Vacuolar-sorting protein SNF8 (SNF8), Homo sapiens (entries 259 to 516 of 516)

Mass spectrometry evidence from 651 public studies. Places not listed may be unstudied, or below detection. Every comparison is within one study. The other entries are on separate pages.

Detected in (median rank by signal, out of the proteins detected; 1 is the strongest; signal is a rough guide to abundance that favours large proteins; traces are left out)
* OVCAR-8 cells: rank 3300 of 6000 (3 studies, 1400 to 3400)
* temporal cortex: rank 2900 of 4800 (2 studies, 2800 to 3100)
* colon: rank 2800 of 4400 (4 studies, 1200 to 3100)
* tumor: rank 3300 of 6200 (1 study)
* OECM-1 cells: rank 3500 of 6700 (1 study)
* HCC1937 cells: rank 2700 of 4100 (1 study)
* lung microvascular endothelial cells: rank 2900 of 4600 (1 study)
* brainstem: rank 2700 of 4000 (1 study)
* ERα-CALUX cells: rank 2900 of 4700 (1 study)
* skull bone marrow: rank 2800 of 4300 (1 study)
* iPSC-derived midbrain dopaminergic neurons: rank 3500 of 6800 (2 studies, 2600 to 4300)
* BLM cells: rank 3700 of 7700 (1 study)
* 293T cells (Homo sapiens with Severe acute respiratory syndrome coronavirus 2): rank 3700 of 7600 (1 study)
* peripheral blood leukocytes: rank 2700 of 4100 (1 study)
* fibroblasts (Homo sapiens with Murine respirovirus): rank 3600 of 7300 (1 study)
* MM.1S cells: rank 3400 of 6400 (6 studies, 2200 to 3800)
* HFFF-TERT fibroblasts: rank 3500 of 6900 (2 studies, 3200 to 3900)
* aortic smooth muscle cells: rank 3100 of 5300 (1 study)
* SK-N-BE(2)-C cells: rank 2900 of 4700 (1 study)
* endometrium: rank 2700 of 4000 (1 study)
* OCI-AML3 cells: rank 3300 of 6000 (1 study)
* esophagus: rank 3300 of 6000 (1 study)
* HMC3 cells: rank 3900 of 8200 (1 study)
* A673 cells: rank 3400 of 6300 (1 study)
* Ramos cells: rank 3200 of 5500 (2 studies, 2600 to 3700)
* MM6 cells: rank 3300 of 5900 (1 study)
* vertebra bone marrow: rank 3200 of 5400 (1 study)
* EA.hy926 cells: rank 3800 of 7900 (2 studies, 3600 to 4000)
* RPTEC/TERT1 cells: rank 2700 of 4000 (1 study)
* Huh7 cells (Homo sapiens with SARS coronavirus): rank 3500 of 6500 (1 study)
* DU145 cells: rank 3400 of 6200 (2 studies, 3000 to 3800)
* BeWo b30 cells: rank 2700 of 4000 (1 study)
* colon goblet cells: rank 3500 of 6800 (1 study)
* endothelial colony forming cells: rank 3900 of 8300 (1 study)
* HFFF-TERT fibroblasts (Homo sapiens with Human betaherpesvirus 5): rank 3800 of 7800 (1 study)
* H441 cells: rank 3800 of 7700 (2 studies, 3600 to 4000)
* A549-ACE2 cells: rank 3100 of 5100 (1 study)
* AMO-1 cells: rank 3100 of 5300 (1 study)
* kidney organoids: rank 2800 of 4200 (1 study)
* AGS cells: rank 3100 of 5300 (3 studies, 2900 to 4100)
* synovial fibroblasts: rank 3300 of 6000 (1 study)
* breast: rank 3700 of 7300 (1 study)
* JHOC-5 cells: rank 3600 of 6900 (2 studies, 2000 to 5200)
* RKO cells: rank 3700 of 7100 (4 studies, 2900 to 4600)
* foreskin fibroblasts: rank 3700 of 7200 (1 study)
* THP-1 cells (Homo sapiens with Semliki Forest virus): rank 3100 of 4900 (1 study)
* exocrine pancreas parenchyma: rank 3400 of 5900 (1 study)
* DAOY cells: rank 3700 of 7000 (1 study)
* memory T cells: rank 3300 of 5500 (1 study)
* right atrium: rank 3200 of 5200 (2 studies)
* Huh7 cells: rank 3800 of 7400 (8 studies, middle half 3100 to 3900)
* ME-1 cells: rank 3400 of 5800 (1 study)
* HFFF-TERT fibroblasts (Homo sapiens with Vaccinia virus): rank 3700 of 6900 (2 studies, 3400 to 4000)
* pancreas: rank 3500 of 6300 (2 studies, 3300 to 3700)
* NALM-6 cells: rank 4000 of 8100 (1 study)
* CD8+ CAR-T cells: rank 3600 of 6400 (1 study)
* Panc-1 cells: rank 3800 of 7200 (4 studies, 2500 to 4000)
* bladder cancer cell lines: rank 3100 of 4900 (1 study)
* ovarian tumor: rank 4000 of 8100 (2 studies, 3400 to 4700)
* hESC-derived organoids: rank 3800 of 7200 (1 study)
* induced pluripotent stem cells: rank 4000 of 7800 (7 studies, 3100 to 4600)
* liver spheroids: rank 3400 of 5900 (1 study)
* JeKo-1 cells: rank 3300 of 5500 (1 study)
* stem cell-derived islets: rank 3100 of 4700 (1 study)
* Ishikawa cells: rank 3700 of 6800 (1 study)
* SD-1 cells: rank 3400 of 5700 (1 study)
* HCT-15 cells: rank 3400 of 5900 (2 studies, 3100 to 3800)
* brain: rank 3300 of 5500 (2 studies, 3000 to 3700)
* RC-K8 cells: rank 4000 of 7800 (1 study)
* NCI-H1975 cells: rank 4000 of 7900 (1 study)
* aortic endothelial cells: rank 4200 of 8600 (1 study)
* iPSC-derived endothelial cells: rank 3700 of 6700 (1 study)
* HT-1080 cells: rank 3700 of 6600 (4 studies, 2700 to 4800)
* brain endothelial cells: rank 4200 of 8500 (1 study)
* iPSC-derived astrocytes: rank 3800 of 6900 (2 studies, 3400 to 4200)
* breast tumor: rank 3200 of 4900 (3 studies, 2000 to 3300)
* craniopharyngioma: rank 3300 of 5300 (1 study)
* choroid plexus organoids: rank 3600 of 6300 (1 study)
* 1BR3-hTERT cells: rank 4000 of 7400 (1 study)
* A549-ACE2 cells (Homo sapiens with Severe acute respiratory syndrome coronavirus 2): rank 3300 of 5200 (1 study)
* HEL cells: rank 3400 of 5500 (1 study)
* kidney tubular epithelial cells: rank 4400 of 9200 (1 study)
* NCI-H1568 cells: rank 3900 of 7200 (1 study)
* bone marrow mesenchymal stromal cells: rank 3500 of 5800 (1 study)
* Huh7 cells (Homo sapiens with Severe acute respiratory syndrome coronavirus 2): rank 4000 of 7600 (1 study)
* metastatic pancreatic ductal adenocarcinoma tumor: rank 3900 of 7000 (1 study)
* cardiac endothelial cells: rank 4300 of 8400 (1 study)
* stem cell-derived cerebral organoids: rank 3500 of 5600 (1 study)
* SKOV3-IP1 cells: rank 3700 of 6300 (1 study)
* BT-20 cells: rank 3600 of 6000 (2 studies, 2200 to 5100)
* HAP1 cells: rank 4000 of 7100 (9 studies, middle half 3400 to 4000)
* luminal progenitor cells: rank 3600 of 5800 (1 study)
* UM-UC-3 cells: rank 3400 of 5200 (1 study)
* retinal pigment epithelium: rank 4000 of 7100 (1 study)
* MIA PaCa-2 cells: rank 3900 of 6900 (4 studies, 3100 to 4400)
* KM12C cells: rank 3900 of 6800 (1 study)
* HFFF-TERT fibroblasts (Homo sapiens with human cytomegalovirus): rank 4000 of 7300 (1 study)
* PC-3 cells: rank 4100 of 7600 (3 studies, 2800 to 4700)
* pluripotent stem cells: rank 3600 of 5600 (1 study)
* kidney endothelial cells: rank 4400 of 8500 (1 study)
* SUM159PT cells: rank 3800 of 6400 (3 studies, 2500 to 4200)
* medulloblastoma: rank 4200 of 7700 (2 studies, 3800 to 4500)
* PSN1 cells: rank 4500 of 8900 (1 study)
* LS174T cells: rank 3700 of 6000 (1 study)
* MelJuSo cells: rank 3900 of 6700 (1 study)
* pancreatic cancer cells: rank 3800 of 6300 (3 studies, 2700 to 4200)
* LGG275 astrocytoma cells: rank 3500 of 5300 (1 study)
* iPSC-derived cardiac cells: rank 4000 of 6800 (1 study)
* NCI-H660 cells: rank 4700 of 9500 (1 study)
* Hep3B2.1-7 cells: rank 3900 of 6600 (1 study)
* lentoid bodies: rank 4500 of 8700 (1 study)
* peripheral blood leukemia cells: rank 3700 of 5700 (2 studies, 3500 to 3800)
* iPSC-derived astrocytes (Homo sapiens with JC polyomavirus): rank 4200 of 7600 (1 study)
* blood outgrowth endothelial cells: rank 4400 of 8300 (1 study)
* mesenchymal stem cells: rank 4000 of 6900 (2 studies, 3900 to 4200)
* granulosa cells: rank 3700 of 5700 (1 study)
* fibroblasts (Homo sapiens with Human betaherpesvirus 5): rank 4000 of 6900 (1 study)
* prefrontal cortex: rank 4500 of 8500 (1 study)
* MDA-MB-468 cells: rank 4600 of 8800 (2 studies, 4200 to 4900)
* NCI-H929 cells: rank 4500 of 8500 (1 study)
* LS1034 cells: rank 4400 of 7900 (1 study)
* OCI-Ly1 cells: rank 4400 of 7900 (1 study)
* GP2d cells: rank 3900 of 6200 (1 study)
* intestinal epithelial cell monolayers: rank 3600 of 5500 (1 study)
* tonsil: rank 3500 of 5000 (1 study)
* SEM cells: rank 4500 of 8100 (1 study)
* synovial membrane: rank 4100 of 7000 (1 study)
* D283 Med cells: rank 4900 of 9600 (1 study)
* QBI-293 cells: rank 4200 of 7000 (1 study)
* liver endothelial cells: rank 4600 of 8400 (1 study)
* HUVEC-CS cells: rank 3800 of 5900 (1 study)
* 1321N1 cells: rank 5200 of 11000 (1 study)
* A-498 cells: rank 4300 of 7400 (1 study)
* lung endothelial cells: rank 4600 of 8500 (1 study)
* medulloblastoma tumor: rank 4600 of 8300 (1 study)
* VL-17A cells: rank 4000 of 6100 (1 study)
* colon organoids: rank 4400 of 7500 (1 study)
* umbilical vein endothelial cells: rank 4000 of 6200 (2 studies, 3800 to 4300)
* ARPE-19 cells: rank 4100 of 6600 (2 studies, 2900 to 5400)
* AsPC-1 cells: rank 4200 of 6700 (1 study)
* vertebra: rank 3900 of 5700 (1 study)
* iPSC-derived cardiomyocytes: rank 4100 of 6500 (3 studies, 2700 to 4100)
* SW1990 cells: rank 4300 of 7000 (1 study)
* peripheral blood AML blasts: rank 3800 of 5500 (1 study)
* valve interstitial cells: rank 4500 of 7600 (1 study)
* T-ALL cells: rank 4500 of 7500 (1 study)
* urothelial cells (Homo sapiens with BK polyomavirus): rank 4600 of 7500 (1 study)
* HCCLM3 cells: rank 4000 of 5800 (1 study)
* organotypic epidermis: rank 4300 of 6700 (1 study)
* midbrain organoids: rank 4200 of 6300 (1 study)
* cortical organoids: rank 4100 of 6100 (1 study)
* renal proximal tubular epithelial cells: rank 4600 of 7500 (1 study)
* urothelial cells: rank 4600 of 7500 (1 study)
* TT cells: rank 4800 of 8100 (1 study)
* LM2 cells: rank 4600 of 7400 (1 study)
* cultured cancer cells: rank 4900 of 8300 (1 study)
* placenta barrier model: rank 4500 of 7000 (1 study)
* liver sinusoidal endothelial cells: rank 4500 of 6800 (1 study)
* enteroids: rank 4400 of 6300 (1 study)
* VCaP cells: rank 4700 of 7100 (1 study)
* renal proximal tubular epithelial cells (Homo sapiens with BK polyomavirus): rank 4800 of 7500 (1 study)
* hippocampal graft (Homo sapiens with Mus musculus): rank 4800 of 7600 (1 study)
* head and neck squamous cell carcinoma tumor: rank 5300 of 9200 (1 study)
* KBM-7 cells: rank 4800 of 7500 (1 study)
* LNCaP cells: rank 4800 of 7400 (2 studies, 3900 to 5700)
* TEX cells: rank 4600 of 6800 (1 study)
* LNCaP AI cells: rank 4700 of 6700 (1 study)
* EBC-1 cells: rank 4900 of 7100 (1 study)
* gastric cancer cell lines: rank 5100 of 7500 (1 study)
* MD55A3 cells: rank 5200 of 7700 (1 study)
* GAMG cells: rank 5100 of 7400 (1 study)

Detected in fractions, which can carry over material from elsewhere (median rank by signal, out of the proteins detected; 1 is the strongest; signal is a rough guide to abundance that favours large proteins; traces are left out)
* retina, lysis buffer extract: rank 510 of 4400 (1 study)
* urine, extracellular vesicles: rank 410 of 1500 (1 study)
* HL-60 cells, nucleus: rank 530 of 1900 (1 study)
* amniotic fluid, extracellular vesicles: rank 980 of 3400 (1 study)
* neuroblastoma xenograft, plasma membrane: rank 1300 of 4500 (1 study)

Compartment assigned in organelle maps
* nucleus: Flp-In 293 cells
* cytosol: THP-1 cells, iPSC-CMs

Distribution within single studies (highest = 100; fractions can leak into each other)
* HCC1419 cells 100, CAL-51 cells 86, BT-20 cells 78, MCF7 cells 77, down to HCC1143 cells 50
* HT-29 cells 100, induced pluripotent stem cells 62, RKO cells 49
* ML-2 cells 100, OCI-AML2 cells 79, SET-2 cells 72, Kasumi-1 cells 70, down to UT-7 cells 19
* TALL-104 cells 100, COG-LL-394h cells 89, Kasumi-10 cells 78, Jurkat cells 78, down to 697 cells 41
* Huh7 cells 100, SNU-182 cells 92, PLC/PRF/5 cells 86, HuH-1 cells 74, down to Hep3B cells 29
* NCI-H2030 cells 100, K562 cells 90, MCF7 cells 86, Jurkat cells 82, down to A431 cells 43
* A2780 cells 100, SK-OV-3 cells 82, KURAMOCHI cells 78, IGROV1 cells 66, down to CaOV3 cells 41

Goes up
* human 22Rv1 prostate cancer cells vs human RWPE-1 benign prostate epithelial cells | 22Rv1 prostate cancer cells vs benign RWPE-1 cells, both in MEM | 1.9-fold (n=3)
* human A549 lung carcinoma cells | 4 Gy ionizing radiation vs unirradiated, both PRDX6 knockdown | 1.8-fold (n=3)
* human A549 lung carcinoma cells | PRDX6 knockdown vs control siRNA, both with 4 Gy ionizing radiation | quantified only in PRDX6 KD + radiation (n=3)
* extracellular vesicles isolated from human amniotic fluid | term vs second trimester gestation | 2.4-fold (n=6)
* human ASC/TERT1 adipose-derived mesenchymal stem cells carrying an empty vector | osteogenic induction for 14 days vs growth medium (day 0), mock control cells | 1.6-fold (n=3)
* human ASC/TERT1 adipose-derived mesenchymal stem cells carrying a control shRNA vector | osteogenic induction for 14 days vs growth medium (day 0), control shRNA cells | 1.7-fold (n=3)
* embryoid bodies differentiated from human HS980 embryonic stem cells vs human HS980 embryonic stem cells | embryoid body differentiation vs undifferentiated stem cells | 1.3-fold (n=3)
* FACS-sorted erythroid cells from in vitro differentiation of human CD34+ hematopoietic stem and progenitor cells | orthochromatic stage vs polychromatophilic stage | 1.6-fold (n=4)
* crude chromatin fraction of human HEK293 cells | heat shock vs control | 2.2-fold (n=3)
* crude chromatin fraction of human HEK293 cells | heat shock followed by recovery vs control | 2.7-fold (n=3)
* immature hepatocytes (day 16 of differentiation) derived from human embryonic stem cells | HNF4A DNA-binding domain deletion vs wild type, at day 16 | 1.6-fold (n=4)
* proliferative early-passage human IMR90 lung fibroblasts | Inflachromene (5 days) vs untreated | 1.7-fold (n=3)
* H9 human embryonic stem cells differentiating into induced neurons by NGN2 induction | day 4 vs day 0 of neuronal differentiation | 1.6-fold (n=2)
* H9 human embryonic stem cells differentiating into induced neurons by NGN2 induction | day 6 vs day 0 of neuronal differentiation | 1.8-fold (n=2)
* H9 human embryonic stem cells differentiating into induced neurons by NGN2 induction | day 8 vs day 0 of neuronal differentiation | 1.8-fold (n=2)
* H9 human embryonic stem cells differentiating into induced neurons by NGN2 induction | day 10 vs day 0 of neuronal differentiation | 1.9-fold (n=2)
* H9 human embryonic stem cells differentiating into induced neurons by NGN2 induction | day 12 vs day 0 of neuronal differentiation | 1.8-fold (n=2)
* human iPSC-derived NGN2-induced glial-free excitatory neurons (igNeurons) differentiated from iPSCs | 9 days of differentiation vs undifferentiated iPSCs | 2.1-fold (n=3)
* human iPSC-derived NGN2-induced glial-free excitatory neurons (igNeurons) differentiated from iPSCs | day 40 neurons vs undifferentiated iPSCs | 1.8-fold (n=3)
* human iPSC-derived cells carrying doxycycline-inducible NGN2, cultured feeder-free | day 7 of neuronal induction vs undifferentiated iPSCs | 1.8-fold (n=3)
* human iPSC-derived cells carrying doxycycline-inducible NGN2, cultured feeder-free | day 14 of neuronal induction vs undifferentiated iPSCs | 2-fold (n=3)
* human iPSC-derived endothelial cells vs human induced pluripotent stem cells | iPSC-derived endothelial cells (day 21) vs undifferentiated iPSCs | 2.7-fold (n=3)
* human KOLF2.1J iPSCs differentiated into neurons in culture | day 3 of neuronal differentiation vs undifferentiated iPSCs | 1.6-fold (n=5)
* human KOLF2.1J iPSCs differentiated into neurons in culture | day 10 of neuronal differentiation vs undifferentiated iPSCs | 2.3-fold (n=5)
* human KOLF2.1J iPSCs differentiated into neurons in culture | day 14 of neuronal differentiation vs undifferentiated iPSCs | 2.4-fold (n=5)
* human KOLF2.1J iPSCs differentiated into neurons in culture | day 21 of neuronal differentiation vs undifferentiated iPSCs | 2-fold (n=5)
* human KOLF2.1J iPSCs differentiated into neurons in culture | day 28 of neuronal differentiation vs undifferentiated iPSCs | 1.9-fold (n=5)
* human MCF-7 breast cancer cells | FGF2 (24 h) vs control | quantified only in FGF2 24 h (n=3)
* human MCF-7 breast cancer cells | FGF4 (24 h) vs control | quantified only in FGF4 24 h (n=3)
* human MDA-MB-231 triple-negative breast cancer cells | radioresistant vs parental (radiosensitive) | 1.6-fold (n=3)
* primary human myotubes differentiated in culture from skeletal muscle myoblasts in serum-free medium | IGF1 supplementation vs none, day 3 of differentiation | 1.5-fold (n=4)
* primary human myotubes differentiated in culture from skeletal muscle myoblasts in serum-free medium | day 10 vs day 1 of differentiation, without IGF1 | 1.6-fold (n=4)
* primary human myotubes differentiated in culture from skeletal muscle myoblasts in serum-free medium | day 10 vs day 1 of differentiation, with IGF1 | 1.6-fold (n=4)
* human pluripotent stem cells differentiating into cerebral organoids | 8 days vs 0 min of differentiation | 1.3-fold (n=4)
* human naive pluripotent stem cells differentiated in 2D culture toward trophectoderm | 2% DMSO vs N2B27 medium without DMSO | 1.6-fold

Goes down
* human A549 cells | PR8 wild-type influenza A virus infection vs mock | 1.5-fold (n=6)
* primary human brain microvascular endothelial cells | paraquat (100 µM, 24 h) vs untreated | 7.4-fold (n=3)
* primary normal human bronchial epithelial cells (NHBE) grown in culture | SARS-CoV infection vs mock, both vehicle-treated | quantified only in mock vehicle (n=6)
* colorectal carcinoma tissue vs colorectal adenoma tissue | colorectal cancer vs adenoma | 1.9-fold (n=30)
* laser-microdissected epithelial cells from human fallopian tube lesions and high-grade serous carcinoma | STIL vs FOXJ1-negative epithelium | 1.5-fold (n=8)
* human HEK293 cells | MRPS27 knockout vs wild type | quantified only in wild-type (n=4)
* human HFFF-TERT telomerase-immortalised foreskin fibroblasts | MVA infection with cytosine arabinoside (18 h) vs mock-infected | 1.3-fold (n=2)
* human HMC3 microglial cells | narciclasine (24 h) vs DMSO | 1.7-fold (n=3)
* human HMC3 microglial cells | Torin2 (24 h) vs DMSO | 2.1-fold (n=3)
* human iPSC-derived cardiomyocytes | day 60 vs day 5 of maturation, cTnC D65A mutant | 5.5-fold (n=3)
* human Ff-I01 iPSCs differentiated into hepatocyte-like cells in 2D culture | day 7 of differentiation vs day 0 iPSCs | 1.7-fold (n=3)
* human Ff-I01 iPSCs differentiated into hepatocyte-like cells in 2D culture | day 11 of differentiation vs day 0 iPSCs | 1.4-fold (n=3)
* human Ff-I01 iPSCs differentiated into hepatocyte-like cells in 2D culture | day 13 of differentiation vs day 0 iPSCs | 1.4-fold (n=3)
* human Ff-I01 iPSCs differentiated into hepatocyte-like cells in 2D culture | day 17 of differentiation vs day 0 iPSCs | 2-fold (n=2)
* human KM-12 colorectal cancer cells | 100 nM CG-428 (2 h) vs DMSO | 1.5-fold (n=3)
* human LNCaP prostate cancer cells vs human RWPE-1 benign prostate epithelial cells | LNCaP prostate cancer cells vs benign RWPE-1 cells, both in MEM | 1.8-fold (n=3)
* human MCF-7 breast cancer cells FACS-sorted from 3D spheroids | co-culture with neural progenitor cells vs spheroids alone | 1.3-fold (n=4)
* human MCF7 breast cancer cells | tamoxifen-resistant (TAMR) vs parental, both serum-starved and unstimulated | 2.1-fold (n=3)
* human MCF7 breast cancer cells | tamoxifen-resistant (TAMR) cells with 4-hydroxytamoxifen vs parental cells in normal medium | 1.5-fold (n=3)
* human PaTu-8902 pancreatic cancer cells | 5 uM brequinar (24 h) vs DMSO | 1.3-fold (n=3)

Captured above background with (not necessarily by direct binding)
* anti-FLAG pull-downs from human 293 cells transfected with FLAG-AK2 vs anti-FLAG pull-downs from human 293 cells transfected with empty vector | FLAG-AK2 pull-down vs empty vector pull-down, both SDA crosslinked in cells | 2.2-fold (n=3)
* streptavidin pull-downs of biotinylated proteins from human Flp-In T-REx HEK293 cells | TurboID-SCAPER pull-down vs untagged cells, both with combretastatin A4 | 2.7-fold (n=2)

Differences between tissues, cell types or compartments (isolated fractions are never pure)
* Homo sapiens A549 cells | late vs early endosomes, infected without amphotericin B | 2.2-fold higher (n=3)
* Homo sapiens CD4+ T cells | nucleus vs cytosol, resting cells | 4-fold lower (n=3)
* Homo sapiens CD4+ T cells | membrane/organelle fraction vs cytosol, resting cells | 2.6-fold lower (n=3)
* Homo sapiens | HCT116 vs HCT15 cells, both with BSA vehicle | 1.5-fold higher (n=6)
* Homo sapiens | HT-29 cells vs iPSCs | 1.6-fold higher (n=3)
* Homo sapiens | HUVECs vs iPSCs | 2.4-fold higher (n=3)
* Homo sapiens iPSC-derived cortical neurons | neurites vs somata, wild-type ZNF804A | 1.7-fold higher (n=5)
* extracellular vesicles from conditioned medium of human Jurkat cells | 100,000 g pellet vs 10,000 g pellet | 1.5-fold higher (n=3)
* Homo sapiens | KURAMOCHI vs OVSAHO cells | 1.6-fold higher (n=6)
* Homo sapiens | KURAMOCHI vs CAOV3 cells | 1.7-fold higher (n=6)
* extracellular vesicles from human MDA-MB-231 breast cancer cells | MoVes vs small EVs | 2.3-fold lower (n=3)
* human neural stem cells | nucleus vs cytosol | 1.5-fold lower (n=4)
* Homo sapiens | ductal organoids vs exocrine tissue | 2.6-fold lower (n=2)
* Homo sapiens | PC3 vs 22RV1 cells, both vehicle controls in full medium | 4.3-fold lower (n=2)

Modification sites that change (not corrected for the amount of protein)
* K134 ubiquitylation (GlyGly on lysine) (Q96H20): left atrial appendage tissue of patients undergoing cardiac valve surgery | atrial fibrillation vs sinus rhythm | 4.1-fold higher (n=3)